Metabolites in culture medium of human BT-474 breast cancer cells treated with the FASN inhibitor TVB-2640 versus vehicle

BT-474 breast cancer cells were treated for 24 h with 5 µM TVB-2640 (denifanstat) or with DMSO vehicle. TVB-2640 is a selective inhibitor of fatty acid synthase, the enzyme that converts malonyl-CoA and acetyl-CoA into palmitate. The spent RPMI-1640 medium was extracted in methanol and analysed by targeted HILIC tandem mass spectrometry in negative mode.

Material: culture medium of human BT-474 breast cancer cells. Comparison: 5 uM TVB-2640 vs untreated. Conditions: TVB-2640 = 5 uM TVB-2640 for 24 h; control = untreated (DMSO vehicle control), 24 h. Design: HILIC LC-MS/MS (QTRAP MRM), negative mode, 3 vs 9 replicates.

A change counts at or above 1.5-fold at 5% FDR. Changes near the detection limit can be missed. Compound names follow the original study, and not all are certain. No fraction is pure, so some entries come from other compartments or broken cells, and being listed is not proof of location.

Of 53 compounds compared, 2 were higher and 2 lower in “TVB-2640” than in “control”.

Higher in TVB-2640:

| compound | factor | same direction in | q |
| --- | --- | --- | --- |
| Malonic acid | 53-fold | 3/3 | 3e-09 |
| Succinic acid | 3.2-fold | 3/3 | 8e-09 |

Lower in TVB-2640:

| molecule | factor | same direction in | q |
| --- | --- | --- | --- |
| Pyruvic acid | 2.9-fold | 3/3 | 3e-09 |
| Alanine | 1.5-fold | 3/3 | 3e-06 |

Malonic acid rises about 50-fold in the medium, mirroring its build-up inside treated cells. Succinic acid also increases, while pyruvic acid decreases.